**CILP2, Cartilage intermediate layer protein 2 in Equus caballus [F7CCP9]**

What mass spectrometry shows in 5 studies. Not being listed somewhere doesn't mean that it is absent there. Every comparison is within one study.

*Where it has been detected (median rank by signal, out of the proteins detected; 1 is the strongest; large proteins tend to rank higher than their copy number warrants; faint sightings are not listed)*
superficial digital flexor tendon	no. 29 of 4600 (1 study)
deep digital flexor tendon	no. 31 of 3900 (1 study)
articular cartilage	no. 28 of 3000 (1 study)
common digital extensor tendon	no. 35 of 3800 (1 study)
synovial fluid	no. 420 of 670 (1 study)

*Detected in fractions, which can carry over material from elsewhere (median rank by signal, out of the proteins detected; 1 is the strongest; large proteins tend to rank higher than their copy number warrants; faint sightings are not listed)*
blood plasma, depleted of abundant proteins	no. 170 of 930 (1 study)

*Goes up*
laser-captured tendon fascicles from the superficial digital flexor tendon of horses | 1-2 years vs 3-6 months | 2.5× (n=4)